== Danio rerio pcmtd1, Protein-L-isoaspartate O-methyltransferase domain-containing protein 1 ==

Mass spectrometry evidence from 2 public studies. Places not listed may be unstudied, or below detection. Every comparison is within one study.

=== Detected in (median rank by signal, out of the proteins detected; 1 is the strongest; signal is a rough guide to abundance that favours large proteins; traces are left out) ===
- larva — #3800 of 6000 (1 study)

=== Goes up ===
- zebrafish PAC2 embryonic cell line cultured cells | day 14 (stationary phase) vs day 8 (exponential phase) | quantified only in day 14 (n=4)
- zebrafish PAC2 embryonic cell line cultured cells | day 28 (late stationary phase) vs day 4 (early exponential phase) | quantified only in day 28 (n=3)